## IYD, Iodotyrosine deiodinase 1 in Sus scrofa

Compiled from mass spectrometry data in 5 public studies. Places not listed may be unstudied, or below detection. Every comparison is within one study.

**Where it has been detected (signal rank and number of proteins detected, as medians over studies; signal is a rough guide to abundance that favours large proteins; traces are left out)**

  liver  #880 of 3700 (2 studies, 750 to 1000)
  distal colon  #1800 of 3200 (1 study)
  lung  #3500 of 6100 (1 study)

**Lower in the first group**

  postnatal day 28 vs adult [liver microsomes of Göttingen minipigs]: 1.7x (n=4)
  female vs male [liver microsomes of adult Göttingen minipigs]: 2.2x (n=4)